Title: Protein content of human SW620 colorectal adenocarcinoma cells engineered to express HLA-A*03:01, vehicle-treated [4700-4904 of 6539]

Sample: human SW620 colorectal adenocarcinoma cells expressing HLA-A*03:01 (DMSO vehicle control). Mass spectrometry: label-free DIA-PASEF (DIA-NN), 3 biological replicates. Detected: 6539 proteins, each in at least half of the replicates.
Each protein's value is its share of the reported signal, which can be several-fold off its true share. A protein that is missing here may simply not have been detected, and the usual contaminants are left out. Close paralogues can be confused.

4700. SCAMP4 | 18 ppm
4701. NDUFAF5 | 18 ppm
4702. TIMMDC1 | 18 ppm
4703. VPS28 | 18 ppm
4704. MED4 | 18 ppm
4705. FDFT1 | 18 ppm
4706. UAP1L1 | 18 ppm
4707. PVR | 18 ppm
4708. N4BP1 | 18 ppm
4709. NKAP | 18 ppm
4710. NEDD1 | 18 ppm
4711. MIEN1 | 18 ppm
4712. CHKA | 18 ppm
4713. BAG3 | 18 ppm
4714. SIL1 | 18 ppm
4715. TIPIN | 18 ppm
4716. PLCD3 | 18 ppm
4717. ALAD | 18 ppm
4718. ELP4 | 18 ppm
4719. ZNF24 | 18 ppm
4720. CKAP2 | 18 ppm
4721. EPS15 | 18 ppm
4722. LGALS8 | 18 ppm
4723. NUDT16 | 18 ppm
4724. SFSWAP | 18 ppm
4725. BAG4 | 18 ppm
4726. IKBKG | 18 ppm
4727. GDA | 18 ppm
4728. GLRX | 18 ppm
4729. EPM2AIP1 | 18 ppm
4730. PISD | 18 ppm
4731. RHBDD2 | 18 ppm
4732. BRD7 | 18 ppm
4733. TSEN54 | 18 ppm
4734. CRELD2 | 18 ppm
4735. OBSL1 | 18 ppm
4736. UXT | 18 ppm
4737. LCMT2 | 18 ppm
4738. TTF2 | 18 ppm
4739. AMZ2 | 18 ppm
4740. FBXO2 | 18 ppm
4741. YBEY | 18 ppm
4742. TAF5 | 18 ppm
4743. HDDC2 | 18 ppm
4744. CAMK2G | 18 ppm
4745. CERS6 | 18 ppm
4746. WASF1 | 18 ppm
4747. TBC1D9B | 18 ppm
4748. NOPCHAP1 | 18 ppm
4749. FAM91A1 | 18 ppm
4750. MFF | 18 ppm
4751. AZGP1 | 18 ppm
4752. CLIP1 | 18 ppm
4753. CCDC88A | 18 ppm
4754. SCAF1 | 18 ppm
4755. JMJD1C | 18 ppm
4756. NUDT16L1 | 17 ppm
4757. GTF2H3 | 17 ppm
4758. YES1 | 17 ppm
4759. MVK | 17 ppm
4760. PDLIM2 | 17 ppm
4761. EHMT1 | 17 ppm
4762. IPO13 | 17 ppm
4763. DOHH | 17 ppm
4764. GHDC | 17 ppm
4765. STEAP1 | 17 ppm
4766. BRAP | 17 ppm
4767. OS9 | 17 ppm
4768. FBXO4 | 17 ppm
4769. ANKRD16 | 17 ppm
4770. DCP1A | 17 ppm
4771. MTERF3 | 17 ppm
4772. ATG101 | 17 ppm
4773. TAP2 | 17 ppm
4774. ARHGAP5 | 17 ppm
4775. MPHOSPH8 | 17 ppm
4776. PPP3R1 | 17 ppm
4777. LTN1 | 17 ppm
4778. BICD2 | 17 ppm
4779. RAD18 | 17 ppm
4780. GOLM2 | 17 ppm
4781. AMFR | 17 ppm
4782. KANSL2 | 17 ppm
4783. ISCA1 | 17 ppm
4784. GLRX5 | 17 ppm
4785. DTNBP1 | 17 ppm
4786. DENND4C | 17 ppm
4787. CEP41 | 17 ppm
4788. PPM1F | 17 ppm
4789. RABL2A/RABL2B | 17 ppm
4790. NSMCE4A | 17 ppm
4791. RAF1 | 17 ppm
4792. ACBD6 | 17 ppm
4793. QPRT | 17 ppm
4794. ATP1A3 | 17 ppm
4795. CENPH | 17 ppm
4796. MDP1 | 17 ppm
4797. NFATC2IP | 17 ppm
4798. SLC39A10 | 17 ppm
4799. ZCRB1 | 17 ppm
4800. NR2C2 | 17 ppm
4801. KLHL42 | 17 ppm
4802. SMDT1 | 17 ppm
4803. STX16 | 17 ppm
4804. COMMD3 | 17 ppm
4805. RBM45 | 17 ppm
4806. PRMT6 | 17 ppm
4807. FABP4 | 17 ppm
4808. SENP1 | 17 ppm
4809. MAPKAPK3 | 17 ppm
4810. GINS1 | 17 ppm
4811. PEA15 | 17 ppm
4812. LAT2 | 17 ppm
4813. WDSUB1 | 17 ppm
4814. DHRS11 | 17 ppm
4815. LATS1 | 17 ppm
4816. TEFM | 17 ppm
4817. L1CAM | 17 ppm
4818. UBXN6 | 17 ppm
4819. SLC67A1 | 17 ppm
4820. ZDHHC5 | 17 ppm
4821. RAI14 | 17 ppm
4822. MANEA | 17 ppm
4823. DIAPH3 | 17 ppm
4824. ABHD17B | 17 ppm
4825. HUS1 | 17 ppm
4826. RTN4IP1 | 17 ppm
4827. NAA16 | 17 ppm
4828. SHKBP1 | 17 ppm
4829. SPINDOC | 17 ppm
4830. HMG20B | 17 ppm
4831. SLC5A3 | 17 ppm
4832. KCMF1 | 17 ppm
4833. XRCC3 | 17 ppm
4834. TMEM9 | 17 ppm
4835. NUDT14 | 17 ppm
4836. ZBTB8OS | 17 ppm
4837. ZNF593 | 17 ppm
4838. MCUB | 17 ppm
4839. BPHL | 17 ppm
4840. UPRT | 17 ppm
4841. ITGB5 | 17 ppm
4842. PHF20L1 | 17 ppm
4843. KANSL3 | 17 ppm
4844. COMMD10 | 17 ppm
4845. BCOR | 17 ppm
4846. TANC2 | 17 ppm
4847. MYO5A | 17 ppm
4848. NDC80 | 17 ppm
4849. SLC7A11 | 17 ppm
4850. INPP5K | 17 ppm
4851. TWNK | 17 ppm
4852. PIK3C2B | 17 ppm
4853. PTS | 17 ppm
4854. AIDA | 17 ppm
4855. SDR39U1 | 17 ppm
4856. TAF12 | 17 ppm
4857. IFT74 | 17 ppm
4858. RBM15B | 17 ppm
4859. SDHD | 17 ppm
4860. CADM4 | 17 ppm
4861. PUS7L | 17 ppm
4862. AMMECR1 | 17 ppm
4863. SLC35C1 | 17 ppm
4864. NARF | 16 ppm
4865. DAB2 | 16 ppm
4866. BLOC1S2 | 16 ppm
4867. INPPL1 | 16 ppm
4868. COQ6 | 16 ppm
4869. R3HDM1 | 16 ppm
4870. LPXN | 16 ppm
4871. POLR3K | 16 ppm
4872. MON1B | 16 ppm
4873. AFF4 | 16 ppm
4874. SFXN4 | 16 ppm
4875. CLYBL | 16 ppm
4876. TMEM126B | 16 ppm
4877. TMEM185B | 16 ppm
4878. PLEKHA6 | 16 ppm
4879. TENT4B | 16 ppm
4880. GNPDA2 | 16 ppm
4881. CDCA5 | 16 ppm
4882. ELOA | 16 ppm
4883. SPRY2 | 16 ppm
4884. TOR4A | 16 ppm
4885. JUND | 16 ppm
4886. PRKAB1 | 16 ppm
4887. CCNB2 | 16 ppm
4888. BCKDK | 16 ppm
4889. TUT4 | 16 ppm
4890. PPP1R21 | 16 ppm
4891. DDX11L8 | 16 ppm
4892. ANKZF1 | 16 ppm
4893. ARFRP1 | 16 ppm
4894. EVPL | 16 ppm
4895. IFRD1 | 16 ppm
4896. VAMP5 | 16 ppm
4897. CLDND1 | 16 ppm
4898. MFSD1 | 16 ppm
4899. PARD3 | 16 ppm
4900. GOLM1 | 16 ppm
4901. PINX1 | 16 ppm
4902. PNPLA6 | 16 ppm
4903. PMS1 | 16 ppm
4904. APAF1 | 16 ppm